Title: PSD3 PH and SEC7 domain-containing protein 3, Homo sapiens

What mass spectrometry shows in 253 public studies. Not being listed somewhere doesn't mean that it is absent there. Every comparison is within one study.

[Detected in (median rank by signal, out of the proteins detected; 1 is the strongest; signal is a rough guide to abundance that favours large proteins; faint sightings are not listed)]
premotor cortex — #220 of 3700 (1 study)
cerebellum — #240 of 3700 (5 studies, 180 to 290)
cerebellar cortex — #170 of 1500 (1 study)
hippocampus — #340 of 4100 (4 studies, 250 to 770)
cerebral cortex — #420 of 5500 (5 studies, 260 to 950)
prefrontal cortex — #250 of 1600 (3 studies, 200 to 970)
middle temporal gyrus — #370 of 3200 (1 study)
hippocampal graft (Homo sapiens with Mus musculus) — #610 of 7600 (1 study)
white matter — #470 of 4100 (2 studies, 380 to 550)
dentate gyrus — #520 of 4900 (1 study)
temporal cortex — #550 of 4800 (2 studies, 540 to 560)
temporal lobe — #490 of 3800 (1 study)
dorsolateral prefrontal cortex — #440 of 2800 (1 study)
entorhinal cortex — #580 of 4800 (1 study)
sensorimotor cortex — #510 of 3200 (1 study)
perirhinal cortex — #710 of 4900 (1 study)
parietal cortex — #660 of 3700 (1 study)
amygdala — #470 of 1700 (1 study)
CA1 region of hippocampus — #890 of 5300 (1 study)
frontal cortex — #760 of 3500 (6 studies, 260 to 1400)
brain — #990 of 4500 (4 studies, 550 to 2500)
osteoblasts — #1400 of 7100 (1 study)
monocyte-derived mature dendritic cells (Homo sapiens with Human alphaherpesvirus 2) — #1000 of 3900 (1 study)
iPSC-derived neural cells — #1600 of 8300 (1 study)
THP-1 macrophages (Homo sapiens with Vaccinia virus) — #1500 of 7200 (1 study)
sperm — #1300 of 5000 (5 studies, 1200 to 2700)
occipital cortex — #1200 of 3800 (1 study)
olfactory bulb — #1100 of 3000 (2 studies, 930 to 1200)
brainstem — #1300 of 4000 (1 study)
MIA PaCa-2 cells — #1600 of 6100 (7 studies, 1100 to 3300)
gastric cancer cell lines — #2000 of 7500 (1 study)
synovial membrane — #2000 of 7000 (1 study)
motor cortex — #1400 of 3000 (1 study)
kidney tubular epithelial cells — #2400 of 9200 (1 study)
MAST109 cells — #2400 of 8700 (1 study)
blood platelets — #1700 of 4100 (1 study)
WM239A cells — #2300 of 7200 (1 study)
HCA2 fibroblasts — #1200 of 2000 (1 study)
bone marrow mesenchymal stem cells — #2100 of 5500 (2 studies)
dental pulp stem cells — #1900 of 4400 (1 study)
ARPE-19 cells — #2600 of 8300 (1 study)
Purkinje cells — #1700 of 3400 (1 study)
valve interstitial cells — #2600 of 7600 (1 study)
Mast97 cells — #2800 of 8700 (1 study)
cartilage chondrocytes — #1700 of 3100 (1 study)
KGN cells — #1800 of 3800 (2 studies, 1800 to 1900)
Hs 578T cells — #2300 of 5800 (1 study)
granulosa cells — #2100 of 4600 (3 studies, 1700 to 2400)
skin fibroblasts — #1900 of 3800 (3 studies, 1300 to 1900)
monocyte-derived macrophages — #2500 of 6300 (2 studies, 1800 to 3200)
KCNR cells — #2900 of 8700 (1 study)
THP-1 macrophages — #2300 of 5100 (4 studies, 1200 to 3200)
osteosarcoma cells — #2700 of 7100 (1 study)
induced neurons — #2900 of 7600 (3 studies, 1600 to 4100)
U-87 MG cells — #2900 of 7400 (3 studies, 1700 to 4800)
soleus muscle — #2600 of 5800 (1 study)
glioblastoma tumor — #1900 of 3100 (1 study)
hTERT RPE-1 cells — #3100 of 7800 (2 studies, 1500 to 4700)
iPSC-derived neuronal cells — #3100 of 7600 (1 study)
iPSC-derived cortical neurons — #2700 of 5500 (2 studies, 2300 to 3100)
testis — #2800 of 5700 (1 study)
skeletal muscle fibers — #2100 of 3200 (1 study)
cancer-associated fibroblasts — #2900 of 6400 (1 study)
glioblastoma cells — #3500 of 8700 (2 studies, 2400 to 4500)
cancer cell lines — #3000 of 6600 (1 study)
mesenchymal stem cells — #3100 of 6900 (2 studies, 2600 to 3600)
U2OS cells — #3300 of 7400 (3 studies, 2000 to 6800)
SK-N-SH cells (Homo sapiens with Severe acute respiratory syndrome coronavirus 2) — #2600 of 4600 (1 study)
cerebral organoids — #3100 of 6100 (3 studies, 1800 to 4500)
HCT116 cells — #3900 of 9900 (2 studies, 3500 to 4400)
iPSC-derived astrocytes (Homo sapiens with JC polyomavirus) — #3500 of 7600 (1 study)
COR-L24 cells — #3700 of 8500 (1 study)
retinal pigment epithelium — #3400 of 7100 (1 study)
metastatic pancreatic ductal adenocarcinoma tumor — #3400 of 7000 (1 study)
HFFF2 cells — #3300 of 6700 (1 study)
proximal tubular epithelial cells — #3300 of 6400 (1 study)
hepatocytes — #3000 of 5200 (1 study)
telencephalic organoids — #3200 of 5900 (1 study)
cortical organoids — #2900 of 4900 (3 studies, 1100 to 3200)
NB1 cells — #3800 of 8300 (2 studies, 1800 to 5900)
foreskin fibroblasts — #2900 of 4800 (1 study)
RPE1 cells — #3000 of 5100 (2 studies, 2900 to 3100)
dermal fibroblasts — #3100 of 5400 (4 studies, 1800 to 4100)
VCaP cells — #3600 of 7100 (1 study)
giant cell tumor of bone cells — #3600 of 7000 (1 study)
high-grade glioma — #2900 of 4600 (1 study)
embryoid bodies — #4200 of 9500 (1 study)
iPSC-derived neurons — #3900 of 8100 (3 studies, 3100 to 4000)
articular chondrocytes — #3700 of 7200 (1 study)
iPSC-derived midbrain dopaminergic neurons — #3600 of 6800 (2 studies, 2600 to 4600)
SEM cells — #4000 of 8100 (1 study)
SNU-423 cells — #3600 of 6600 (1 study)
SW1463 cells — #4100 of 8600 (1 study)
iPSC-derived retinal pigment epithelium — #3900 of 7600 (1 study)
midbrain organoids — #3600 of 6300 (1 study)
HT-1080 cells — #4200 of 8500 (2 studies, 3900 to 4400)
1321N1 cells — #4700 of 11000 (1 study)
MDA-MB-468 cells — #4800 of 11000 (1 study)
A-498 cells — #4000 of 7400 (1 study)
RCC4 cells — #3700 of 6300 (1 study)
GAMG cells — #3900 of 7000 (2 studies, 3300 to 4400)
synovial fibroblasts — #3600 of 6000 (1 study)
LPS141 cells — #3800 of 6600 (1 study)
U251 cells — #3800 of 6600 (2 studies, 2600 to 5000)
1BR3-hTERT cells — #4000 of 7400 (1 study)
KBM-7 cells — #4100 of 7500 (1 study)
myotubes — #3300 of 4800 (1 study)
Ewing sarcoma cells — #4100 of 7300 (1 study)
D283 Med cells — #4700 of 9600 (1 study)
fibroblasts — #4200 of 7300 (3 studies, 2600 to 5000)
fibroblasts (Homo sapiens with Murine respirovirus) — #4200 of 7300 (1 study)
HMC3 cells — #4400 of 8200 (1 study)
MEL202 R625G-DEG cells — #4400 of 7900 (1 study)
adrenal gland — #4100 of 6900 (2 studies, 3400 to 4800)
SH-SY5Y cells — #4700 of 9000 (4 studies, 3800 to 5600)
NCI-H2030 cells — #3900 of 6200 (1 study)
iPSC-derived dopaminergic neurons — #4700 of 8800 (1 study)
A549 cells — #4300 of 7600 (4 studies, 2700 to 5400)
SK-N-BE(2) cells — #3700 of 5600 (1 study)
MDA-MB-231 cells — #4400 of 7700 (3 studies, 3300 to 4700)
Hep3B2.1-7 cells — #4100 of 6600 (1 study)
SK-MEL-147 cells — #4600 of 8000 (1 study)
iPSC-derived astrocytes — #4300 of 6900 (2 studies, 4200 to 4400)
HFFF-TERT fibroblasts (Homo sapiens with human cytomegalovirus) — #4400 of 7300 (1 study)
GSC456 glioblastoma stem cells — #4400 of 7000 (1 study)
LM2 cells — #4500 of 7400 (1 study)
fibroblasts (Homo sapiens with Human betaherpesvirus 5) — #4300 of 6900 (1 study)
pericytes (Homo sapiens with Severe acute respiratory syndrome coronavirus 2) — #4200 of 6500 (1 study)
MCF7 cells — #4200 of 6400 (1 study)
pericytes — #4300 of 6500 (1 study)
induced pluripotent stem cells — #5000 of 8800 (2 studies, 4400 to 5500)
pericytes (Homo sapiens with Human immunodeficiency virus 1 with Severe acute respiratory syndrome coronavirus 2) — #4300 of 6500 (1 study)
medulloblastoma — #4900 of 8200 (1 study)
RD cells — #4800 of 7700 (2 studies, 3500 to 6000)
medulloblastoma tumor — #5000 of 8300 (1 study)
liver — #4800 of 7500 (2 studies, 4600 to 4900)
pancreatic tumor — #4800 of 7600 (1 study)
PSN1 cells — #5300 of 8900 (1 study)
HEK293 cells — #5100 of 8200 (7 studies, 3800 to 5600)
embryonic stem cells — #5600 of 9300 (2 studies, 5300 to 6000)
SK-MEL-28 cells — #6100 of 11000 (1 study)
Huh7 cells — #5800 of 9800 (3 studies, 5200 to 6200)
lung — #5900 of 9800 (2 studies, 5700 to 6000)
TT cells — #5300 of 8100 (1 study)
LS180 cells — #6300 of 11000 (1 study)
OCI-Ly1 cells — #5400 of 7900 (1 study)
Huh7 cells (Homo sapiens with Severe acute respiratory syndrome coronavirus 2) — #5300 of 7600 (1 study)
A549 cells (Homo sapiens with Influenza A virus) — #5700 of 8600 (1 study)
KYSE-270 cells — #5700 of 8300 (1 study)
Merkel cell carcinoma xenograft tumor (Homo sapiens with Mus musculus) — #6500 of 11000 (1 study)
T-REx-293 cells — #6100 of 8900 (1 study)
iPSC-derived cardiomyocytes — #7600 of 11000 (1 study)

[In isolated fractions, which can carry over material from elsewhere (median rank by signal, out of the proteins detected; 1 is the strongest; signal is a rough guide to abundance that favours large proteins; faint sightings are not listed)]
angular gyrus, sarkosyl-insoluble fraction — #130 of 7500 (1 study)
brain, sarkosyl-insoluble fraction — #77 of 2500 (1 study)
cerebral cortex, synaptoneurosomes — #130 of 5400 (1 study)
cerebral cortex, insoluble fraction — #120 of 1200 (1 study)
frontal cortex, sarkosyl-insoluble fraction — #200 of 2100 (1 study)
cerebral cortex, synaptosomes — #210 of 840 (1 study)
angular gyrus, Sarkosyl-soluble fraction — #470 of 4000 (1 study)
cerebral cortex, sarkosyl-insoluble fraction — #330 of 1800 (1 study)
middle frontal gyrus, membranes — #430 of 1700 (1 study)
cerebral cortex, microvessels — #840 of 6100 (1 study)
hippocampus, lysis buffer extract — #1200 of 4300 (1 study)
engineered vascular tissue, ECM-enriched extract (guanidine) — #2100 of 7800 (1 study)

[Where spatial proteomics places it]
plasma membrane — HFFF2 cells, HEK293 cells, iNeurons, A549 cells

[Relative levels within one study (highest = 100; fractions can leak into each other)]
soft tissue cancer cell lines 100, central nervous system cancer cell lines 92, autonomic ganglia cancer cell lines 84, thyroid cancer cells 77, down to haematopoietic and lymphoid cancer cell lines 29
HCC1569 cells 100, MCF7 cells 75, HCC1187 cells 62, BT-549 cells 56, down to SK-BR-3 cells 43
MDA-MB-157 cells 100, HCC1143 cells 78, HCC38 cells 73, SUM149PT cells 67, down to T47D cells 26
MDA-MB-231 cells 100, SUM185PE cells 89, HCC2157 cells 83, HCC1937 cells 64, down to HCC1599 cells 46
TMD5 cells 100, NALL-1 cells 92, RCH-ACV cells 79, COG-LL-355h cells 72, down to MOLT-3 cells 10
fractions of trophectoderm stem cells: extracellular vesicles 100
RPE1 cells 100, HCT116 cells 28, U2OS cells 27, HEK293T cells 17
MIA PaCa-2 cells 100, HPAC cells 16, AsPC-1 cells 9, SW1990 cells 3
MDA-MB-231 cells mitochondria 100, T47D cells mitochondria 4, MCF-12F cells mitochondria 3

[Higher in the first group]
6 Gy irradiation (48 h) vs untreated, in PBRM1 knockout cells, in human 1BR3-hTERT immortalized fibroblasts: 2-fold (n=2)
TGS1 knockdown vs control shRNA, in human acute myeloid leukaemia cells: 1.8-fold (n=3)
cortical organoids (IDMA medium) vs undifferentiated iPSCs, in 10-week cortical organoids differentiated from human induced pluripotent stem cells vs human induced pluripotent stem cells (UCLiOO017-A-1 line): quantified only in IDMA organoid (n=3)
cortical organoids (BrainPhys medium) vs undifferentiated iPSCs, in 10-week cortical organoids differentiated from human induced pluripotent stem cells vs human induced pluripotent stem cells (UCLiOO017-A-1 line): quantified only in BrainPhys organoid (n=3)
14 days of differentiation (PBS) vs undifferentiated, in human neural stem cells differentiated in culture for 14 days vs human neural stem cells in culture: 1.8-fold (n=3)
narciclasine (24 h) vs DMSO, in human HMC3 microglial cells: 1.9-fold (n=3)
replicative senescent vs proliferative, in NP-40-insoluble fraction of human IMR90 lung fibroblasts: 1.8-fold (n=4)
replicative senescent vs proliferative, both ATP-supplemented, in NP-40-insoluble fraction of human IMR90 lung fibroblasts: 1.8-fold (n=4)
replicative senescent vs proliferative, in NP-40-soluble fraction of human IMR90 lung fibroblasts: 1.8-fold (n=4)
replicative senescent vs proliferative, both ATP-supplemented, in NP-40-soluble fraction of human IMR90 lung fibroblasts: 1.5-fold (n=4)
replicative senescent vs proliferative, in total lysate of human IMR90 lung fibroblasts: 1.8-fold (n=4)
replicative senescent vs proliferative cells, in human IMR90 lung fibroblasts: 1.5-fold (n=4)
replicative senescence vs proliferative cells, in human IMR90 lung fibroblasts: 1.7-fold (n=4)
replicative senescence vs proliferative, in human IMR90 lung fibroblasts: 1.7-fold (n=4)
replicative senescence vs proliferative, both treated with 8 uM Bortezomib for 4 h, in human IMR90 lung fibroblasts: 1.7-fold (n=4)
Ngn2-induced neurons (18 days) vs hiPSCs, in human hiPSC-derived Ngn2-induced neurons vs human hiPSCs: 8.2-fold (n=2)
day 1 vs day 0 of neuronal differentiation, in H9 human embryonic stem cells differentiating into induced neurons by NGN2 induction: 1.8-fold (n=2)
day 2 vs day 0 of neuronal differentiation, in H9 human embryonic stem cells differentiating into induced neurons by NGN2 induction: 2.5-fold (n=2)
day 4 vs day 0 of neuronal differentiation, in H9 human embryonic stem cells differentiating into induced neurons by NGN2 induction: 2.8-fold (n=2)
day 6 vs day 0 of neuronal differentiation, in H9 human embryonic stem cells differentiating into induced neurons by NGN2 induction: 3.7-fold (n=2); this study has 3 more such comparisons
day 15 vs day 9 of differentiation, in human iPSC-derived NGN2-induced glial-free excitatory neurons (igNeurons) differentiated from iPSCs: 2.2-fold (n=3)
day 40 neurons vs undifferentiated iPSCs, in human iPSC-derived NGN2-induced glial-free excitatory neurons (igNeurons) differentiated from iPSCs: 650-fold (n=3)
day 7 of neuronal induction vs undifferentiated iPSCs, in human iPSC-derived cells carrying doxycycline-inducible NGN2, cultured feeder-free: 10-fold (n=3)
day 14 of neuronal induction vs undifferentiated iPSCs, in human iPSC-derived cells carrying doxycycline-inducible NGN2, cultured feeder-free: 11-fold (n=3)
passage 0 vs day 17 of differentiation, in human induced pluripotent stem cells differentiated into keratinocytes in culture: quantified only in Passage 0 (n=5)
day 3 of neuronal differentiation vs undifferentiated iPSCs, in human KOLF2.1J iPSCs differentiated into neurons in culture: 5.1-fold (n=5)
day 7 of neuronal differentiation vs undifferentiated iPSCs, in human KOLF2.1J iPSCs differentiated into neurons in culture: 7.1-fold (n=5)
day 10 of neuronal differentiation vs undifferentiated iPSCs, in human KOLF2.1J iPSCs differentiated into neurons in culture: 7.2-fold (n=5)
day 14 of neuronal differentiation vs undifferentiated iPSCs, in human KOLF2.1J iPSCs differentiated into neurons in culture: 7.1-fold (n=5); this study has 2 more such comparisons
day 1 vs day 0 of doxycycline-induced NGN3 differentiation, in human NGN3-inducible iPSC-derived neurons (NGN3m line) differentiated in culture: quantified only in Day 1 (n=3)
day 5 vs day 0 of doxycycline-induced NGN3 differentiation, in human NGN3-inducible iPSC-derived neurons (NGN3m line) differentiated in culture: quantified only in Day 5 (n=3)
day 5 vs day 3 of doxycycline-induced NGN3 differentiation, in human NGN3-inducible iPSC-derived neurons (NGN3m line) differentiated in culture: 2.6-fold (n=3)
PUM2 siRNA vs non-targeting siRNA, in human KGN granulosa tumor cells: 2.4-fold (n=3)
palbociclib (7 days) vs DMSO, in serum-containing medium, in human MDA-MB-231 breast cancer cells: 1.5-fold (n=2)
palbociclib (7 days) vs DMSO, serum-free medium for the last 24 h, in human MDA-MB-231 breast cancer cells: 1.5-fold (n=3)
enlarged cells vs contact-inhibited cells, both in palbociclib for 6 days, in human RPE1 cells arrested in G1 with palbociclib: 1.8-fold (n=3)
heterozygous USP7 knockout vs wild type, undifferentiated, in human SH-SY5Y neuroblastoma cells: 2.9-fold (n=3)
retinoic acid then retinoic acid plus TPA in 10% FBS for 6 days vs undifferentiated, in human SH-SY5Y neuroblastoma cells: 3-fold (n=3)
retinoic acid then retinoic acid plus TPA in 3% FBS for 6 days vs undifferentiated, in human SH-SY5Y neuroblastoma cells: 2.4-fold (n=3)
differentiation for 10 days vs undifferentiated, wild type, in human SH-SY5Y neuroblastoma cells: 2.2-fold (n=3)
day 60 vs day 40, in intact dorsal forebrain-enriched telencephalic organoids grown from human H9 embryonic stem cells: 1.4-fold (n=3)
day 90 vs day 60, in intact dorsal forebrain-enriched telencephalic organoids grown from human H9 embryonic stem cells: 1.6-fold (n=3)
aging vs control, in human WI-38 fibroblast cells: 2.5-fold

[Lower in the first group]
24 h after induction vs uninduced, both DMSO vehicle, in chromatin fraction of human BLaER1 cells: 1.5-fold (n=3)
c9+FTLD-TDP vs healthy control, in brain tissue from human donors: 1.9-fold (n=10)
development group (neonates and infants) vs children and adults, in brain microvessels isolated from post-mortem human cortex: 3.3-fold (n=10)
covalent PIN1 inhibitor CL41 vs DMSO, in cultured human cells: 1.3-fold (n=2)
HSV-1 infection 36 h vs 0 h, in human gingival fibroblasts cultured in vitro: 1.9-fold (n=3)
HSV-1 infection 48 h vs 0 h, in human gingival fibroblasts cultured in vitro: 2.5-fold (n=3)
HSV-1 infection 72 h vs 0 h, in human gingival fibroblasts cultured in vitro: 3.6-fold (n=3)
MG132 vs DMSO in cysteine-free medium, in human HEK293T cells: 2.5-fold (n=4)
NCGC-6782 (1 µM, 24 h) vs DMSO, in human HT-1080 cells: 1.7-fold (n=4)
iPSC 201B7 vs parental dermal fibroblasts, in human induced pluripotent stem cells 201B7 vs human dermal fibroblasts HDF1388 in culture: 12-fold (n=3)
day 4 of differentiation vs day 0 iPSCs, in human Ff-I01 iPSCs differentiated into hepatocyte-like cells in 2D culture: 2.1-fold (n=2)
chronic BRAF-inhibitor resistant vs parental, both DMSO-treated, in human K029A melanoma cells: 1.8-fold (n=3)
differentiation day 1 (24 h) vs proliferating myoblasts (day -1), in immortalized human KM155C25 skeletal muscle satellite cells: 1.4-fold (n=3)
differentiation day 2 (48 h) vs proliferating myoblasts (day -1), in immortalized human KM155C25 skeletal muscle satellite cells: 1.8-fold (n=3)
differentiation day 3 (72 h) vs proliferating myoblasts (day -1), in immortalized human KM155C25 skeletal muscle satellite cells: 2.2-fold (n=3)
differentiation day 4 (96 h) vs proliferating myoblasts (day -1), in immortalized human KM155C25 skeletal muscle satellite cells: 2.3-fold (n=3)
IGF1 supplementation vs none, day 7 of differentiation, in primary human myotubes differentiated in culture from skeletal muscle myoblasts in serum-free medium: 1.6-fold (n=4)
IGF1 supplementation vs none, day 9 of differentiation, in primary human myotubes differentiated in culture from skeletal muscle myoblasts in serum-free medium: 2.3-fold (n=4)
IGF1 supplementation vs none, day 10 of differentiation, in primary human myotubes differentiated in culture from skeletal muscle myoblasts in serum-free medium: 1.6-fold (n=4)
day 10 vs day 1 of differentiation, with IGF1, in primary human myotubes differentiated in culture from skeletal muscle myoblasts in serum-free medium: 2-fold (n=4)
fragile X syndrome vs control, in neurons differentiated from human pluripotent stem cells: 1.7-fold (n=4)
CTCF degradation by IAA (24 h) vs untreated, in human SEM B-cell acute lymphoblastic leukemia cells carrying an auxin-inducible degron on CTCF: 1.4-fold (n=3)
CTCF degradation by IAA (48 h) vs untreated, in human SEM B-cell acute lymphoblastic leukemia cells carrying an auxin-inducible degron on CTCF: 1.5-fold (n=3)
temozolomide for 21 days vs untreated, in human U251 glioblastoma cells under continuous temozolomide treatment: 2.6-fold (n=5)

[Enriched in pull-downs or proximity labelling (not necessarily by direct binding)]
FLAG-RSK3 pull-down vs empty FLAG vector pull-down, in anti-FLAG pull-downs from human 293GP cells: quantified only in FLAG-RSK3 (n=3)
wild-type KRAS PhastID pull-down vs no-bait control, in PhastID proximity-labeling streptavidin pull-downs from human A549 cells: 9.1-fold (n=3)
KRAS G12C PhastID pull-down vs no-bait control, in PhastID proximity-labeling streptavidin pull-downs from human A549 cells: 14-fold (n=3)
KRAS G12D PhastID pull-down vs no-bait control, in PhastID proximity-labeling streptavidin pull-downs from human A549 cells: 6.7-fold (n=3)
KRAS G12V PhastID pull-down vs no-bait control, in PhastID proximity-labeling streptavidin pull-downs from human A549 cells: 3.3-fold (n=3)
EPHB6-BirA*-FLAG pull-down vs YFP-BirA*-FLAG control, in streptavidin pull-downs from human Flp-In T-REx HEK293 cells expressing BirA* fusion proteins, treated with tetracycline and biotin: 25-fold (n=3)
LYN-miniTurbo pull-down vs GFP-miniTurbo, both DMSO, in streptavidin pull-downs of miniTurbo proximity labelling in human Flp-In T-REx 293 cells: 8.7-fold (n=3)
EPHA2-BirA*-FLAG BioID vs YFP-BirA*-FLAG control, in streptavidin pull-downs from human HEK293 T-REx cells expressing BirA*-FLAG fusions, induced with tetracycline and treated with biotin: 23-fold (n=3)
TYK2-TurboID vs TurboID-GFP-NES, no IFN-α2, in streptavidin pull-downs of biotinylated proteins from human MRC-5/hTERT lung fibroblasts expressing TurboID fusions: 2.8-fold (n=3)
TYK2-TurboID vs TurboID-GFP-NES, both with IFN-α2 for 120 min, in streptavidin pull-downs of biotinylated proteins from human MRC-5/hTERT lung fibroblasts expressing TurboID fusions: 2.5-fold (n=3)

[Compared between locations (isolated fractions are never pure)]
late vs early endosomes, infected without amphotericin B, in Homo sapiens A549 cells: 2.1-fold lower (n=3)
density fraction 4 (endo-lysosomal-enriched EVs) vs fraction 1 (plasma membrane-enriched EVs), in extracellular vesicles isolated by density gradient from postmortem brain tissue of individuals with Alzheimer's disease: 2.7-fold higher (n=8)
isolated cerebral vessels vs bulk cortical tissue, in cortical brain tissue of healthy adult humans: 3.7-fold lower (n=4)
neurites vs somata, wild-type ZNF804A, in Homo sapiens iPSC-derived cortical neurons: 1.7-fold higher (n=5)
nucleus vs whole cell input, in human neural stem cells: 1.6-fold higher (n=4)
nucleus vs cytosol, in human neural stem cells: 1.5-fold higher (n=4)
subacromial bursa vs supraspinatus tendon, in Homo sapiens: 1.7-fold lower (n=7)
extracellular vesicles vs whole cell lysate, in Homo sapiens trophectoderm stem cells: quantified only in EVs (n=6)
white matter vs cortex in control brain, in laser-microdissected formalin-fixed post-mortem human brain tissue: 11-fold lower (n=3)

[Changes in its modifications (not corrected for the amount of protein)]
S1009 and/or S1011 phosphorylation (Q9NYI0): 2 µM rosiglitazone vs solvent control, in differentiated human SGBS adipocytes at day 12: 2.5-fold lower (n=4)
S1011 phosphorylation (Q9NYI0): hypoxia and glucose deprivation vs normoxia and glucose-replete, in human 5637 bladder cancer cells: 2-fold higher (n=3)
S1011 phosphorylation (Q9NYI0): DYRK1B-SFB overexpression (doxycycline, 36 h) vs DYRK1B control line, in human RPE1 epithelial cells: 1.6-fold higher (n=2)
S1012 phosphorylation (Q9NYI0): 10% serum (10 min) vs untreated, in human cardiac myocytes (HCM) in culture: 7.6-fold lower (n=4)
S1020 phosphorylation (Q9NYI0): doxycycline-induced KRAS G12D vs vehicle, in human iPSC-derived alveolar epithelial type 2 cells carrying doxycycline-inducible KRAS G12D: 1.3-fold higher (n=4)
S1020 phosphorylation (Q9NYI0): USP7 inhibitor (2 h) vs untreated, in human retinal pigment epithelial cells: 1.3-fold lower (n=3)
S1020 phosphorylation (Q9NYI0): USP7 inhibitor (4 h) vs untreated, in human retinal pigment epithelial cells: 1.6-fold lower (n=2)
S1020 phosphorylation (Q9NYI0): 10 µM ALGERNON (72 h) vs untreated, in human U251 glioblastoma cells: 2.1-fold lower (n=4)
S23 phosphorylation (Q9NYI0): 10% serum (10 min) vs untreated, in human ML-1 cells: 3.6-fold lower (n=4)
S325 phosphorylation (Q9NYI0): 10% serum (10 min) vs untreated, in human ML-1 cells: 2.5-fold lower (n=4)
S375 phosphorylation (Q9NYI0): 10% serum (10 min) vs untreated, in human ML-1 cells: 63-fold higher (n=4)
S376 phosphorylation (Q9NYI0): 10% serum (10 min) vs untreated, in human cardiac myocytes (HCM) in culture: 4.4-fold higher (n=4)
S376 phosphorylation (Q9NYI0): 10% serum (10 min) vs untreated, in human ML-1 cells: 24-fold higher (n=4)
S380 phosphorylation (Q9NYI0): 10% serum (10 min) vs untreated, in human cardiac myocytes (HCM) in culture: 3.7-fold higher (n=4)
S387 phosphorylation (Q9NYI0): kinase-dead DYRK1A(K188R)-SFB vs wild-type DYRK1A-SFB overexpression, in human RPE-1 retinal pigment epithelial cells: 1.5-fold higher (n=4)
S545 phosphorylation (Q9NYI0): 10% serum (10 min) vs untreated, in human cardiac myocytes (HCM) in culture: 1.7-fold lower (n=4)
S562 phosphorylation (Q9NYI0): 10% serum (10 min) vs untreated, in human cardiac myocytes (HCM) in culture: 4.9-fold lower (n=4)
S562 phosphorylation (Q9NYI0): 10% serum (10 min) vs untreated, in human MIA PaCa-2 cells: 3.4-fold lower (n=4)
S562 phosphorylation (Q9NYI0): 10% serum (10 min) vs untreated, in human ML-1 cells: 11-fold lower (n=4)
S562 phosphorylation (Q9NYI0): 1 day vs 0 min of differentiation, in human pluripotent stem cells differentiating into cerebral organoids: 1.5-fold higher (n=4)
S562 phosphorylation (Q9NYI0): 4 days vs 0 min of differentiation, in human pluripotent stem cells differentiating into cerebral organoids: 1.9-fold higher (n=4)
S562 phosphorylation (Q9NYI0): 8 days vs 0 min of differentiation, in human pluripotent stem cells differentiating into cerebral organoids: 2.8-fold higher (n=4)
S575 phosphorylation (Q9NYI0): 10% serum (10 min) vs untreated, in human cardiac myocytes (HCM) in culture: 6.1-fold higher (n=4)
S748 phosphorylation (Q9NYI0): MRTX1257 (24 h) vs DMSO, in human MIA PaCa-2 pancreatic cancer cells: 1.4-fold lower (n=4)
S750 phosphorylation (Q9NYI0): okadaic acid vs untreated, in human retinal pigment epithelial cells: 3.1-fold higher (n=3)
S770 phosphorylation (Q9NYI0): 10% serum (10 min) vs untreated, in human cardiac myocytes (HCM) in culture: 1.8-fold higher (n=4)
S770 phosphorylation (Q9NYI0): 10% serum (10 min) vs untreated, in human DLD-1 cells: 12-fold higher (n=4)
S770 phosphorylation (Q9NYI0): 10% serum (10 min) vs untreated, in human HepG2 cells: 1.9-fold higher (n=4)
S770 phosphorylation (Q9NYI0): 10% serum (10 min) vs untreated, in human MIA PaCa-2 cells: 2.2-fold higher (n=4)
S770 phosphorylation (Q9NYI0): 10% serum (10 min) vs untreated, in human ML-1 cells: 2.6-fold higher (n=4)
S770 phosphorylation (Q9NYI0): USP7 inhibitor (2 h) vs untreated, in human retinal pigment epithelial cells: 1.4-fold higher (n=3)
S770 phosphorylation (Q9NYI0): USP7 inhibitor (4 h) vs untreated, in human retinal pigment epithelial cells: 1.5-fold higher (n=2)
S770 phosphorylation (Q9NYI0): okadaic acid vs untreated, in human retinal pigment epithelial cells: 2-fold higher (n=3)
S911 phosphorylation (Q9NYI0): 10% serum (10 min) vs untreated, in human cardiac myocytes (HCM) in culture: 4.9-fold lower (n=4)
T1019 phosphorylation (Q9NYI0): DYRK1B-SFB overexpression (doxycycline, 36 h) vs DYRK1B control line, in human RPE1 epithelial cells: 2.3-fold lower (n=2)
T149 phosphorylation (Q9NYI0): 10% serum (10 min) vs untreated, in human cardiac myocytes (HCM) in culture: 15-fold lower (n=4)
T537 phosphorylation (Q9NYI0): 10% serum (10 min) vs untreated, in human cardiac myocytes (HCM) in culture: 1.9-fold higher (n=4)
T805 phosphorylation (Q9NYI0): 10% serum (10 min) vs untreated, in human cardiac myocytes (HCM) in culture: 11-fold higher (n=4)
T805 phosphorylation (Q9NYI0): 10% serum (10 min) vs untreated, in human ML-1 cells: 35-fold higher (n=4)